Title: EHHADH – Peroxisomal bifunctional enzyme, Sus scrofa

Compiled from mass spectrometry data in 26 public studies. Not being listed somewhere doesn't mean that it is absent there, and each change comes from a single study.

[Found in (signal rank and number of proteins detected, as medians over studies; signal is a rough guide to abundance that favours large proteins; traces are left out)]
kidney — no. 49 of 3300 (1 study)
liver — no. 120 of 3700 (2 studies, 24 to 210)
anterior pituitary cells — no. 330 of 6400 (1 study)
granulosa cells — no. 300 of 3100 (1 study)
duodenum — no. 440 of 3500 (1 study)
jejunum — no. 480 of 3500 (1 study)
jejunum — no. 350 of 1300 (1 study)
glomerulus — no. 470 of 1400 (1 study)
oocytes — no. 530 of 1700 (1 study)
pancreas — no. 1100 of 6500 (2 studies, 920 to 1200)
ileum — no. 850 of 3300 (1 study)
stomach pylorus — no. 860 of 3000 (1 study)
pancreatic ductal organoids — no. 1900 of 8300 (1 study)
heart — no. 780 of 1400 (1 study)
stomach fundus — no. 1200 of 2400 (1 study)
distal colon — no. 1500 of 3200 (1 study)
left ventricle — no. 1900 of 5000 (1 study)
endometrium — no. 1900 of 5100 (1 study)
right ventricle — no. 2000 of 5000 (1 study)
skeletal muscle — no. 1500 of 3000 (1 study)
IPEC-J2 cells — no. 1200 of 2000 (1 study)
left atrium — no. 2200 of 5200 (1 study)
cerebral cortex — no. 2100 of 4600 (1 study)
pituitary gland — no. 2500 of 6400 (1 study)
longissimus dorsi muscle — no. 2200 of 5100 (1 study)
right atrium — no. 2300 of 5200 (1 study)
lung lower lobe — no. 1800 of 3200 (1 study)
heart — no. 1600 of 2400 (1 study)
proximal colon — no. 1900 of 3500 (1 study)
lung upper lobe — no. 1900 of 2900 (1 study)
lung — no. 2400 of 4600 (1 study)
cecum — no. 2200 of 3500 (1 study)
caudate nucleus — no. 2800 of 5100 (1 study)
heart left ventricle — no. 2400 of 3500 (1 study)

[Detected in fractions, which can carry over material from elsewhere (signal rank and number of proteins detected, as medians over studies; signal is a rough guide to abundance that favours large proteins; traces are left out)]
liver, microsomes — no. 56 of 1600 (1 study)
liver, cytosol — no. 63 of 1300 (1 study)
kidney, cytosol — no. 110 of 1600 (1 study)
liver, microsomes — no. 140 of 1800 (1 study)

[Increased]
6 months vs 0 months old, large-body Lijiang pigs — longissimus dorsi muscle of large-body Lijiang pigs — 1.8× (n=3)

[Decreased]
PEDV infection vs uninfected control — jejunum of 7-day-old piglets — 4.8× (n=7)
Duchenne muscular dystrophy model (DMD exon 52 deletion) vs wild type — skeletal muscle (tibialis cranialis) of 3.5-month-old pigs — 1.8× (n=3)